## Zea mays LOC100282100 26S protease regulatory subunit S10B

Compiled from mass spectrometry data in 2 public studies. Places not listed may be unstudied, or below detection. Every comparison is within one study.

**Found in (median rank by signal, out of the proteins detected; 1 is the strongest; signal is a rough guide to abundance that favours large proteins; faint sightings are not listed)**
- root (Zea mays with Herbaspirillum seropedicae); #650 of 1000 (1 study)
- leaf; #870 of 1500 (1 study)

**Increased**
- PEG osmotic stress vs control in sensitive line, in leaves of popcorn maize seedlings of the osmotic-sensitive inbred line 1877-3: 1.7× (n=3)